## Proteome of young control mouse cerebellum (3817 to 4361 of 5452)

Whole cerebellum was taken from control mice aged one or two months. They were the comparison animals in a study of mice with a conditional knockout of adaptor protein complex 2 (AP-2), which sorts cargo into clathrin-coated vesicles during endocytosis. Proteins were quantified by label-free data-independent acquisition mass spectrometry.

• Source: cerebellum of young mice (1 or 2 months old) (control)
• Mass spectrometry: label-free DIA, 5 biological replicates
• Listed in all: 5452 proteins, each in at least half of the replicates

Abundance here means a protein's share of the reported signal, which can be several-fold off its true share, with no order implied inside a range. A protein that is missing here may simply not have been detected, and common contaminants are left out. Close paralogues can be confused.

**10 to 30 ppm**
Abhd5 (1-acylglycerol-3-phosphate O-acyltransferase ABHD5); Acbd3 (Golgi resident protein GCP60); Acbd5 (Acyl-CoA-binding domain-containing protein 5); Acp2 (Lysosomal acid phosphatase); Acp6 (Lysophosphatidic acid phosphatase type 6); Acsl4 (Long-chain-fatty-acid--CoA ligase 4); Adam17 (Disintegrin and metalloproteinase domain-containing protein 17); Adcy2 (Adenylate cyclase type 2); Adh1 (Alcohol dehydrogenase 1); Afap1l2 (Actin filament-associated protein 1-like 2); Aftph (Aftiphilin); Agtpbp1 (Cytosolic carboxypeptidase 1); Ahctf1 (Protein ELYS); Ahdc1 (Transcription factor Gibbin).
Ahsg (Alpha-2-HS-glycoprotein); Aldh16a1 (Aldehyde dehydrogenase family 16 member A1); Alg13 (UDP-N-acetylglucosamine transferase subunit ALG13); Amz2 (Archaemetzincin-2); Anapc5 (Anaphase-promoting complex subunit 5); Angel2 (Protein angel homolog 2); Ankib1 (Ankyrin repeat and IBR domain-containing protein 1); Ankrd34b (Ankyrin repeat domain-containing protein 34B); Anks1a (Ankyrin repeat and SAM domain-containing protein 1A); Anks1b (Ankyrin repeat and sterile alpha motif domain-containing protein 1B); Anln (Anillin); Ano8 (Anoctamin-8); Apc (Adenomatous polyposis coli protein); Apod (Apolipoprotein D).
Arfgef3 (Brefeldin A-inhibited guanine nucleotide-exchange protein 3); Arhgdib (Rho GDP-dissociation inhibitor 2); Arhgef10l (Rho guanine nucleotide exchange factor 10-like protein); Arhgef40 (Rho guanine nucleotide exchange factor 40); Arih1 (E3 ubiquitin-protein ligase ARIH1); Arl6 (ADP-ribosylation factor-like protein 6); Armt1 (Damage-control phosphatase ARMT1); Arrb1 (Beta-arrestin-1); Astn2 (Astrotactin-2); Atg5 (Autophagy protein 5); Atn1 (Atrophin-1); Atp11a (Phospholipid-transporting ATPase IH); Aven (Cell death regulator Aven); Babam1 (BRISC and BRCA1-A complex member 1).
Bag3 (BAG family molecular chaperone regulator 3); Bag4 (BAG family molecular chaperone regulator 4); Bet1 (BET1 homolog); Bicd1 (Protein bicaudal D homolog 1); Bloc1s1 (Biogenesis of lysosome-related organelles complex 1 subunit 1); Bltp1 (Bridge-like lipid transfer protein family member 1); Bltp2 (Bridge-like lipid transfer protein family member 2); Borcs5 (BLOC-1-related complex subunit 5); Brix1 (Ribosome biogenesis protein BRX1 homolog); Bsdc1 (BSD domain-containing protein 1); Btf3 (Transcription factor BTF3); Cacna1e (Voltage-dependent R-type calcium channel subunit alpha-1E); Cand2 (Cullin-associated NEDD8-dissociated protein 2); Carm1 (Histone-arginine methyltransferase CARM1).
Cav1 (Caveolin-1); Cavin3 (Caveolae-associated protein 3); Cbarp (Voltage-dependent calcium channel beta subunit-associated regulatory protein); Cbx8 (Chromobox protein homolog 8); Ccdc51 (Mitochondrial potassium channel); Ccdc91 (Coiled-coil domain-containing protein 91); Cd2ap (CD2-associated protein); Cd2bp2 (CD2 antigen cytoplasmic tail-binding protein 2); Cd70 (CD70 antigen); Cdc40 (Pre-mRNA-processing factor 17); Cdc73 (Parafibromin); Cdh13 (Cadherin-13); Cdk13 (Cyclin-dependent kinase 13); Cdk14 (Cyclin-dependent kinase 14).
Cdk18 (Cyclin-dependent kinase 18); Cdk5rap3 (CDK5 regulatory subunit-associated protein 3); Cdkl5 (Cyclin-dependent kinase-like 5); Cds2 (Phosphatidate cytidylyltransferase 2); Cep97 (Centrosomal protein of 97 kDa); Cers6 (Ceramide synthase 6); Cert1 (Ceramide transfer protein); Cetn2 (Centrin-2); Cfap418 (Cilia- and flagella-associated protein 418); Chid1 (Chitinase domain-containing protein 1); Chmp6 (Charged multivesicular body protein 6); Chmp7 (Charged multivesicular body protein 7); Chn1 (N-chimaerin); Chp1 (Calcineurin B homologous protein 1).
Clec2l (C-type lectin domain family 2 member L); Clint1 (Clathrin interactor 1); Cmbl (Carboxymethylenebutenolidase homolog); Cnot10 (CCR4-NOT transcription complex subunit 10); Cntn4 (Contactin-4); Cobll1 (Cordon-bleu protein-like 1); Cog1 (Conserved oligomeric Golgi complex subunit 1); Cog8 (Conserved oligomeric Golgi complex subunit 8); Coil (Coilin); Colgalt1 (Procollagen galactosyltransferase 1); Commd1 (COMM domain-containing protein 1); Commd3 (COMM domain-containing protein 3); Commd7 (COMM domain-containing protein 7); Commd9 (COMM domain-containing protein 9).
Coq8b (Atypical kinase COQ8B, mitochondrial); Coq9 (Ubiquinone biosynthesis protein COQ9, mitochondrial); Cox15 (Heme A synthase COX15); Cracd (Capping protein-inhibiting regulator of actin dynamics); Crebbp (Histone lysine acetyltransferase CREBBP); Creld2 (Protein disulfide isomerase Creld2); Crip1 (Cysteine-rich protein 1); Crppa (D-ribitol-5-phosphate cytidylyltransferase); Crtac1 (Cartilage acidic protein 1); Csnk1e (Casein kinase I isoform epsilon); Cul4a (Cullin-4A); Cwc15 (Spliceosome-associated protein CWC15 homolog); Cwc22 (Pre-mRNA-splicing factor CWC22 homolog); Cyld (Ubiquitin carboxyl-terminal hydrolase CYLD).
Dap3 (Small ribosomal subunit protein mS29); Dapk3 (Death-associated protein kinase 3); Dcaf5 (DDB1- and CUL4-associated factor 5); Dcaf8 (DDB1- and CUL4-associated factor 8); Dcp1a (mRNA-decapping enzyme 1A); Dcun1d2 (DCN1-like protein 2); Ddr1 (Epithelial discoidin domain-containing receptor 1); Ddx41 (Probable ATP-dependent RNA helicase DDX41); Dennd1a (DENN domain-containing protein 1A); Dennd4c (DENN domain-containing protein 4C); Dgkb (Diacylglycerol kinase beta); Dhx8 (ATP-dependent RNA helicase DHX8); Diaph2 (Protein diaphanous homolog 2); Dkc1 (H/ACA ribonucleoprotein complex subunit DKC1).
Dlgap3 (Disks large-associated protein 3); Dnaaf5 (Dynein axonemal assembly factor 5); Dnajb11 (DnaJ homolog subfamily B member 11); Dnajb5 (DnaJ homolog subfamily B member 5); Dnal1 (Dynein axonemal light chain 1); Dph2 (2-(3-amino-3-carboxypropyl)histidine synthase subunit 2); Dpp8 (Dipeptidyl peptidase 8); Dym (Dymeclin); Dzank1 (Double zinc ribbon and ankyrin repeat-containing protein 1); Eef1e1 (Eukaryotic translation elongation factor 1 epsilon-1); Eefsec (Selenocysteine-specific elongation factor); Eepd1 (Endonuclease/exonuclease/phosphatase family domain-containing protein 1); Efhd2 (EF-hand domain-containing protein D2); Egfr (Epidermal growth factor receptor).
Ehbp1 (EH domain-binding protein 1); Ehd2 (EH domain-containing protein 2); Ehd4 (EH domain-containing protein 4); Eif2b2 (Translation initiation factor eIF2B subunit beta); Elapor2 (Endosome/lysosome-associated apoptosis and autophagy regulator family member 2); Elavl4 (ELAV-like protein 4); Emc4 (ER membrane protein complex subunit 4); Enoph1 (Enolase-phosphatase E1); Enpp2 (Autotaxin); Entpd2 (Ectonucleoside triphosphate diphosphohydrolase 2); Ep300 (Histone acetyltransferase p300); Erbin (Erbin); Esam (Endothelial cell-selective adhesion molecule); Etnk1 (Ethanolamine kinase 1).
Exosc1 (Exosome complex component CSL4); Exph5 (Exophilin-5); F8a1 (40-kDa huntingtin-associated protein); Faim2 (Protein lifeguard 2); Fam169a (Soluble lamin-associated protein of 75 kDa); Fam3c (Protein FAM3C); Fam50a (Protein FAM50A); Fbll1 (RNA 2'-O-methyltransferase FBLL1); Fbln1 (Fibulin-1); Fbxl4 (F-box/LRR-repeat protein 4); Fcgrt (IgG receptor FcRn large subunit p51); Fez1 (Fasciculation and elongation protein zeta-1); Fis1 (Mitochondrial fission 1 protein); Fkbp10 (Peptidyl-prolyl cis-trans isomerase FKBP10).
Fkbp15 (FK506-binding protein 15); Flywch1 (FLYWCH-type zinc finger-containing protein 1); Fndc10 (Fibronectin type III domain-containing protein 10); Frmd4a (FERM domain-containing protein 4A); Frs2 (Fibroblast growth factor receptor substrate 2); Fut8 (Alpha-(1,6)-fucosyltransferase); Gale (UDP-glucose 4-epimerase); Galk2 (N-acetylgalactosamine kinase); Galnt1 (Polypeptide N-acetylgalactosaminyltransferase 1); Galnt13 (Polypeptide N-acetylgalactosaminyltransferase 13); Gatad2a (Transcriptional repressor p66 alpha); Gatm (Glycine amidinotransferase, mitochondrial); Gc (Vitamin D-binding protein); Gdap2 (Ganglioside-induced differentiation-associated protein 2).
Gdpd5 (Glycerophosphodiester phosphodiesterase domain-containing protein 5); Gdpgp1 (GDP-D-glucose phosphorylase 1); Gfm2 (Ribosome-releasing factor 2, mitochondrial); Gfpt1 (Glutamine--fructose-6-phosphate aminotransferase [isomerizing] 1); Gfra2 (GDNF family receptor alpha-2); Gga3 (ADP-ribosylation factor-binding protein GGA3); Gigyf1 (GRB10-interacting GYF protein 1); Gmpr (GMP reductase 1); Gmpr2 (GMP reductase 2); Gna12 (Guanine nucleotide-binding protein subunit alpha-12); Golga1 (Golgin subfamily A member 1); Golga7 (Golgin subfamily A member 7); Gorasp2 (Golgi reassembly-stacking protein 2); Gprasp1 (G-protein coupled receptor-associated sorting protein 1).
Gramd4 (GRAM domain-containing protein 4); Grb14 (Growth factor receptor-bound protein 14); Grcc10 (Protein C10); Grik2 (Glutamate receptor ionotropic, kainate 2); Grik3 (Glutamate receptor ionotropic, kainate 3); Gsdme (Gasdermin-E); Gskip (GSK3B-interacting protein); Gtf3c4 (General transcription factor 3C polypeptide 4); Gtpbp4 (GTP-binding protein 4); Gucy1a1 (Guanylate cyclase soluble subunit alpha-1); Hars2 (Histidine--tRNA ligase, mitochondrial); Hcn1 (Potassium/sodium hyperpolarization-activated cyclic nucleotide-gated channel 1); Hdac1 (Histone deacetylase 1); Hdac11 (Histone deacetylase 11).
Hddc2 (5'-deoxynucleotidase HDDC2); Heatr3 (HEAT repeat-containing protein 3); Heatr5b (HEAT repeat-containing protein 5B); Hemk2 (Methyltransferase HEMK2); Hexim1 (Protein HEXIM1); Hgh1 (Protein HGH1 homolog); Hlcs (Biotin--protein ligase); Htatsf1 (17S U2 SnRNP complex component HTATSF1); Igfbp5 (Insulin-like growth factor-binding protein 5); Il1rapl1 (Interleukin-1 receptor accessory protein-like 1); Impact (Protein IMPACT); Inf2 (Inverted formin-2); Inpp5b (Type II inositol 1,4,5-trisphosphate 5-phosphatase); Inppl1 (Phosphatidylinositol 3,4,5-trisphosphate 5-phosphatase 2).
Ints1 (Integrator complex subunit 1); IntS13 (Integrator complex subunit 13); Ints3 (Integrator complex subunit 3); Irf3 (Interferon regulatory factor 3); Isy1 (Pre-mRNA-splicing factor ISY1 homolog); Itga5 (Integrin alpha-5); Itih5 (Inter-alpha-trypsin inhibitor heavy chain H5); Ivns1abp (Influenza virus NS1A-binding protein homolog); Jph1 (Junctophilin-1); Jpt1 (Jupiter microtubule associated homolog 1); Kat6a (Histone acetyltransferase KAT6A); Katnb1 (Katanin p80 WD40 repeat-containing subunit B1); Kbtbd3 (Kelch repeat and BTB domain-containing protein 3); Keap1 (Kelch-like ECH-associated protein 1).
Kif1c (Kinesin-like protein KIF1C); Krt8 (Keratin, type II cytoskeletal 8); Ksr1 (Kinase suppressor of Ras 1); Lclat1 (Lysocardiolipin acyltransferase 1); Ldlr (Low-density lipoprotein receptor); Lhpp (Phospholysine phosphohistidine inorganic pyrophosphate phosphatase); Lig3 (DNA ligase 3); Lmtk2 (Serine/threonine-protein kinase LMTK2); Lrch3 (DISP complex protein LRCH3); Lrfn3 (Leucine-rich repeat and fibronectin type-III domain-containing protein 3); Lrrfip2 (Leucine-rich repeat flightless-interacting protein 2); Lrsam1 (E3 ubiquitin-protein ligase LRSAM1); Lsm11 (U7 snRNA-associated Sm-like protein LSm11); Lss (Lanosterol synthase).
Luc7l3 (Luc7-like protein 3); Mab21l1 (Putative nucleotidyltransferase MAB21L1); Maea (E3 ubiquitin-protein transferase MAEA); Man1a2 (Mannosyl-oligosaccharide 1,2-alpha-mannosidase IB); Map2k2 (Dual specificity mitogen-activated protein kinase kinase 2); Map4k3 (Mitogen-activated protein kinase kinase kinase kinase 3); Mapk8 (Mitogen-activated protein kinase 8); Mapkapk2 (MAP kinase-activated protein kinase 2); Mars2 (Methionine--tRNA ligase, mitochondrial); Mblac2 (Acyl-coenzyme A thioesterase MBLAC2); Mcat (Malonyl-CoA-acyl carrier protein transacylase, mitochondrial); Mcf2l (Guanine nucleotide exchange factor DBS); Mcm3ap (Germinal-center associated nuclear protein); Med29 (Mediator of RNA polymerase II transcription subunit 29).
Mfge8 (Lactadherin); Micu1 (Calcium uptake protein 1, mitochondrial); Mief1 (Mitochondrial dynamics protein MID51); Mif4gd (MIF4G domain-containing protein); Mipep (Mitochondrial intermediate peptidase); Mmtag2 (Multiple myeloma tumor-associated protein 2 homolog); Mon2 (Protein MON2 homolog); Mpv17 (Mitochondrial inner membrane protein Mpv17); Mrpl27 (Large ribosomal subunit protein bL27m); Mrpl28 (Large ribosomal subunit protein bL28m); Mrpl4 (Large ribosomal subunit protein uL4m); Mrpl40 (Large ribosomal subunit protein mL40); Mrps18b (Small ribosomal subunit protein mS40); Mrps21 (Small ribosomal subunit protein bS21m).
Mrps24 (Small ribosomal subunit protein uS3m); Mrps30 (Large ribosomal subunit protein mL65); Msto1 (Protein misato homolog 1); Mtcl2 (Microtubule cross-linking factor 2); Mtmr3 (Phosphatidylinositol-3,5-bisphosphate 3-phosphatase MTMR3); Mtrf1l (Peptide chain release factor 1-like, mitochondrial); Mycbp2 (E3 ubiquitin-protein ligase MYCBP2); Myt1 (Myelin transcription factor 1); Naa30 (N-alpha-acetyltransferase 30); Nab1 (NGFI-A-binding protein 1); Nacc1 (Nucleus accumbens-associated protein 1); Nacc2 (Nucleus accumbens-associated protein 2); Nanp (N-acylneuraminate-9-phosphatase); Napepld (N-acyl-phosphatidylethanolamine-hydrolyzing phospholipase D).
Nat10 (RNA cytidine acetyltransferase); Nav1 (Neuron navigator 1); Ncoa2 (Nuclear receptor coactivator 2); Ncor2 (Nuclear receptor corepressor 2); Ncstn (Nicastrin); Ndel1 (Nuclear distribution protein nudE-like 1); Neurod2 (Neurogenic differentiation factor 2); Ngly1 (Peptide-N(4)-(N-acetyl-beta-glucosaminyl)asparagine amidase); Nipbl (Nipped-B-like protein); Nkiras1 (NF-kappa-B inhibitor-interacting Ras-like protein 1); Nlgn4l (Neuroligin 4-like); Nmt2 (Glycylpeptide N-tetradecanoyltransferase 2); Noc4l (Nucleolar complex protein 4 homolog); Nop16 (Nucleolar protein 16).
Nr2c2 (Nuclear receptor subfamily 2 group C member 2); Nrde2 (Nuclear exosome regulator NRDE2); Nsg1 (Neuronal vesicle trafficking-associated protein 1); Nsrp1 (Nuclear speckle splicing regulatory protein 1); Nt5c3b (7-methylguanosine phosphate-specific 5'-nucleotidase); Nt5m (5'(3')-deoxyribonucleotidase, mitochondrial); Ntpcr (Cancer-related nucleoside-triphosphatase homolog); Nucb2 (Nucleobindin-2); Nudcd2 (NudC domain-containing protein 2); Nudt2 (Bis(5'-nucleosyl)-tetraphosphatase [asymmetrical]); Nup214 (Nuclear pore complex protein Nup214); Nup37 (Nucleoporin Nup37); Ogfrl1 (Opioid growth factor receptor-like protein 1); Olfm3 (Noelin-3).
Ormdl3 (ORM1-like protein 3); Ostf1 (Osteoclast-stimulating factor 1); Pacsin3 (Protein kinase C and casein kinase II substrate protein 3); Pak5 (Serine/threonine-protein kinase PAK 5); Pald1 (Paladin); Palmd (Palmdelphin); Pard3 (Partitioning defective 3 homolog); Parva (Alpha-parvin); Pax6 (Paired box protein Pax-6); Pcbd2 (Pterin-4-alpha-carbinolamine dehydratase 2); Pcmtd1 (Protein-L-isoaspartate O-methyltransferase domain-containing protein 1); Pde10a (cAMP and cAMP-inhibited cGMP 3',5'-cyclic phosphodiesterase 10A); Pde12 (2',5'-phosphodiesterase 12); Pdlim4 (PDZ and LIM domain protein 4).
Pdzd8 (PDZ domain-containing protein 8); Pex19 (Peroxisomal biogenesis factor 19); Pgm5 (Phosphoglucomutase-like protein 5); Phf2 (Lysine-specific demethylase PHF2); Phip (PH-interacting protein); Phlpp1 (PH domain leucine-rich repeat-containing protein phosphatase 1); Pi4k2a (Phosphatidylinositol 4-kinase type 2-alpha); Pigk (GPI-anchor transamidase); Pik3ip1 (Phosphoinositide-3-kinase-interacting protein 1); Pikfyve (1-phosphatidylinositol 3-phosphate 5-kinase); Pip5k1a (Phosphatidylinositol 4-phosphate 5-kinase type-1 alpha); Pkp3 (Plakophilin-3); Plcl1 (Inactive phospholipase C-like protein 1); Pld1 (Phospholipase D1).
Pld2 (Phospholipase D2); Plekha7 (Pleckstrin homology domain-containing family A member 7); Plppr3 (Phospholipid phosphatase-related protein type 3); Pls1 (Plastin-1); Plxdc1 (Plexin domain-containing protein 1); Polr2h (DNA-directed RNA polymerases I, II, and III subunit RPABC3); Pom121 (Nuclear envelope pore membrane protein POM 121); Ppdpf (Pancreatic progenitor cell differentiation and proliferation factor); Ppfibp2 (Liprin-beta-2); Ppie (Peptidyl-prolyl cis-trans isomerase E); Ppil4 (Peptidyl-prolyl cis-trans isomerase-like 4); Ppip5k1 (Inositol hexakisphosphate and diphosphoinositol-pentakisphosphate kinase 1); Ppp1r10 (Serine/threonine-protein phosphatase 1 regulatory subunit 10); Ppp1r12b (Protein phosphatase 1 regulatory subunit 12B).
Ppp1r13b (Apoptosis-stimulating of p53 protein 1); Ppp1r16b (Protein phosphatase 1 regulatory inhibitor subunit 16B); Ppp2ca (Serine/threonine-protein phosphatase 2A catalytic subunit alpha isoform); Ppp3r1 (Calcineurin subunit B type 1); Ppp4r1 (Serine/threonine-protein phosphatase 4 regulatory subunit 1); Ppp4r2 (Serine/threonine-protein phosphatase 4 regulatory subunit 2); Prp4k (Serine/threonine-protein kinase PRP4 homolog); Prpf38b (Pre-mRNA-splicing factor 38B); Prrt3 (Proline-rich transmembrane protein 3); Prune2 (Protein prune homolog 2); Psd (PH and SEC7 domain-containing protein 1); Psme3ip1 (PSME3-interacting protein); Ptcd3 (Small ribosomal subunit protein mS39); Ptdss1 (Phosphatidylserine synthase 1).
Ptgds (Prostaglandin-H2 D-isomerase); Ptpn1 (Tyrosine-protein phosphatase non-receptor type 1); Ptpn4 (Tyrosine-protein phosphatase non-receptor type 4); Ptprj (Receptor-type tyrosine-protein phosphatase eta); Pum2 (Pumilio homolog 2); Q3UE31 (Uncharacterized protein KIAA0930 homolog); Q922M7 (Ashwin); Q9D937 (Uncharacterized protein C11orf98 homolog); Rab11fip2 (Rab11 family-interacting protein 2); Rab15 (Ras-related protein Rab-15); Rab33b (Ras-related protein Rab-33B); Rabepk (Rab9 effector protein with kelch motifs); Rabggtb (Geranylgeranyl transferase type-2 subunit beta); Radil (Ras-associating and dilute domain-containing protein).
Ramac (RNA guanine-N7 methyltransferase activating subunit); Ranbp10 (Ran-binding protein 10); Rasa2 (Ras GTPase-activating protein 2); Rassf2 (Ras association domain-containing protein 2); Rb1cc1 (RB1-inducible coiled-coil protein 1); Rbm12 (RNA-binding protein 12); Rbm15b (Putative RNA-binding protein 15B); Rbm33 (RNA-binding protein 33); Rbm7 (RNA-binding protein 7); Rbm8a (RNA-binding protein 8A); Reep1 (Receptor expression-enhancing protein 1); Reep5 (Receptor expression-enhancing protein 5); Rfc4 (Replication factor C subunit 4); Rictor (Rapamycin-insensitive companion of mTOR).
Rilpl1 (RILP-like protein 1); Rmnd1 (Required for meiotic nuclear division protein 1 homolog); Rnf123 (E3 ubiquitin-protein ligase RNF123); Rnf14 (E3 ubiquitin-protein ligase RNF14); Rock1 (Rho-associated protein kinase 1); Rora (Nuclear receptor ROR-alpha); rp9 (Retinitis pigmentosa 9 protein homolog); Rpa1 (Replication protein A 70 kDa DNA-binding subunit); Rpap3 (RNA polymerase II-associated protein 3); Rpgr (X-linked retinitis pigmentosa GTPase regulator); Rpl37 (Large ribosomal subunit protein eL37); Rprd1a (Regulation of nuclear pre-mRNA domain-containing protein 1A); Rsl1d1 (Ribosomal L1 domain-containing protein 1); Sap130 (Histone deacetylase complex subunit SAP130).
Sardh (Sarcosine dehydrogenase, mitochondrial); Sbno1 (Protein strawberry notch homolog 1); Scg3 (Secretogranin-3); Sdcbp (Syntenin-1); Sdhd (Succinate dehydrogenase [ubiquinone] cytochrome b small subunit, mitochondrial); Sec11c (Signal peptidase complex catalytic subunit SEC11C); Sec61a1 (Protein transport protein Sec61 subunit alpha isoform 1); Sec63 (Translocation protein SEC63 homolog); Secisbp2l (Selenocysteine insertion sequence-binding protein 2-like); Seh1l (Nucleoporin SEH1); Sema4a (Semaphorin-4A); Sema4f (Semaphorin-4F); Septin10 (Septin-10); Serpine2 (Glia-derived nexin).
Serpini1 (Neuroserpin); Setd2 (Histone-lysine N-methyltransferase SETD2); Sez6l (Seizure 6-like protein); Sgtb (Small glutamine-rich tetratricopeptide repeat-containing protein beta); Sh2d5 (SH2 domain-containing protein 5); Shd (SH2 domain-containing adapter protein D); Shoc2 (Leucine-rich repeat protein SHOC-2); Shroom2 (Protein Shroom2); Sipa1l2 (Signal-induced proliferation-associated 1-like protein 2); Slc25a19 (Mitochondrial thiamine pyrophosphate carrier); Slc4a7 (Sodium bicarbonate cotransporter 3); Slc4a8 (Electroneutral sodium bicarbonate exchanger 1); Slc6a6 (Sodium- and chloride-dependent taurine transporter); Slc9a7 (Sodium/hydrogen exchanger 7).
Smad2 (Mothers against decapentaplegic homolog 2); Smarca4 (SWI/SNF-related matrix-associated actin-dependent regulator of chromatin subfamily A member 4); Smn1 (Survival motor neuron protein); Smpd2 (Sphingomyelin phosphodiesterase 2); Smpd4 (Sphingomyelin phosphodiesterase 4); Smug1 (Single-strand selective monofunctional uracil DNA glycosylase); Sorcs2 (VPS10 domain-containing receptor SorCS2); Spag1 (Sperm-associated antigen 1); Spire1 (Protein spire homolog 1); Sqor (Sulfide:quinone oxidoreductase, mitochondrial); Srbd1 (S1 RNA-binding domain-containing protein 1); Srp19 (Signal recognition particle 19 kDa protein); Ssh2 (Protein phosphatase Slingshot homolog 2); Ssr3 (Translocon-associated protein subunit gamma).
Stag2 (Cohesin subunit SA-2); Stard7 (StAR-related lipid transfer protein 7, mitochondrial); Stk38l (Serine/threonine-protein kinase 38-like); Stmn4 (Stathmin-4); Strn4 (Striatin-4); Stt3b (Dolichyl-diphosphooligosaccharide--protein glycosyltransferase subunit STT3B); Stxbp6 (Syntaxin-binding protein 6); Sun1 (SUN domain-containing protein 1); Svil (Supervillin); Sympk (Symplekin); Syndig1 (Synapse differentiation-inducing gene protein 1); Tab1 (TGF-beta-activated kinase 1 and MAP3K7-binding protein 1); Tacc2 (Transforming acidic coiled-coil-containing protein 2); Taco1 (Translational activator of cytochrome c oxidase 1).
Taf1 (Transcription initiation factor TFIID subunit 1); Taok3 (Serine/threonine-protein kinase TAO3); Tatdn1 (Deoxyribonuclease TATDN1); Tbc1d10a (TBC1 domain family member 10A); Tbc1d13 (TBC1 domain family member 13); Tbck (TBC domain-containing protein kinase-like protein); Tbk1 (Serine/threonine-protein kinase TBK1); Tenm1 (Teneurin-1); Terf2 (Telomeric repeat-binding factor 2); Thap11 (THAP domain-containing protein 11); Thoc6 (THO complex subunit 6 homolog); Thumpd3 (tRNA (guanine(6)-N(2))-methyltransferase THUMP3); Tia1 (Cytotoxic granule associated RNA binding protein TIA1); Tkfc (Triokinase/FMN cyclase).
Tma7 (Translation machinery-associated protein 7); Tmcc1 (Transmembrane and coiled-coil domains protein 1); Tmcc3 (Transmembrane and coiled-coil domain protein 3); Tmem132e (Transmembrane protein 132E); Tmem214 (Transmembrane protein 214); Tmem87a (Transmembrane protein 87A); Tmem9b (Transmembrane protein 9B); Tmx1 (Thioredoxin-related transmembrane protein 1); Tnrc6b (Trinucleotide repeat-containing gene 6B protein); Tra2a (Transformer-2 protein homolog alpha); Tra2b (Transformer-2 protein homolog beta); Traf3 (TNF receptor-associated factor 3); Trak1 (Trafficking kinesin-binding protein 1); Trim33 (E3 ubiquitin-protein ligase TRIM33).
Trip12 (E3 ubiquitin-protein ligase TRIP12); Ttbk1 (Tau-tubulin kinase 1); Ttc39b (Tetratricopeptide repeat protein 39B); Tut1 (Speckle targeted PIP5K1A-regulated poly(A) polymerase); Txlna (Alpha-taxilin); Txnrd2 (Thioredoxin reductase 2, mitochondrial); Tyw1 (S-adenosyl-L-methionine-dependent tRNA 4-demethylwyosine synthase TYW1); Ubac2 (Ubiquitin-associated domain-containing protein 2); Ube4b (Ubiquitin conjugation factor E4 B); Ubr5 (E3 ubiquitin-protein ligase UBR5); Ubtd2 (Ubiquitin domain-containing protein 2); Unc119 (Protein unc-119 homolog A); Unc45a (Protein unc-45 homolog A); Unc5c (Netrin receptor UNC5C).
Usf1 (Upstream stimulatory factor 1); Usp11 (Ubiquitin carboxyl-terminal hydrolase 11); Usp30 (Ubiquitin carboxyl-terminal hydrolase 30); Ust (Uronyl 2-sulfotransferase); Utp18 (U3 small nucleolar RNA-associated protein 18 homolog); Vasp (Vasodilator-stimulated phosphoprotein); Vcam1 (Vascular cell adhesion protein 1); Vmp1 (Vacuole membrane protein 1); Vps35l (VPS35 endosomal protein-sorting factor-like); Vps39 (Vam6/Vps39-like protein); Vwa7 (von Willebrand factor A domain-containing protein 7); Wasf2 (Actin-binding protein WASF2); Wdr12 (Ribosome biogenesis protein WDR12); Wdr33 (pre-mRNA 3' end processing protein WDR33).
Wdr43 (WD repeat-containing protein 43); Wwp2 (NEDD4-like E3 ubiquitin-protein ligase WWP2); Xpnpep3 (Xaa-Pro aminopeptidase 3); Ybx1 (Y-box-binding protein 1); Yeats4 (YEATS domain-containing protein 4); Yme1l1 (ATP-dependent zinc metalloprotease YME1L1); Zc3hc1 (Zinc finger C3HC-type protein 1); Zcchc17 (Zinc finger CCHC domain-containing protein 17); Zdhhc14 (Palmitoyltransferase ZDHHC14); Zkscan1 (Zinc finger protein with KRAB and SCAN domains 1); Znf521 (Zinc finger protein 521); Znf592 (Zinc finger protein 592); Zzef1 (Zinc finger ZZ-type and EF-hand domain-containing protein 1).